Title: pyrK Dihydroorotate dehydrogenase B (NAD(+)), electron transfer subunit, Streptococcus pneumoniae

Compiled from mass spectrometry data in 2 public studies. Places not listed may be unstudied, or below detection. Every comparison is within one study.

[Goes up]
in vivo-mimicking metal medium (IVM-CDM) vs standard CDM, in Streptococcus pneumoniae strain BHN100 cultured to exponential phase: 12× (n=3)
in vivo-mimicking metal medium (IVM-CDM) vs standard CDM, in Streptococcus pneumoniae strain BHN418 cultured to exponential phase: 7.8× (n=3)
SPD_0839 overexpression vs empty plasmid control, in Streptococcus pneumoniae serotype 2 strain D39 cells: 3.6× (n=3)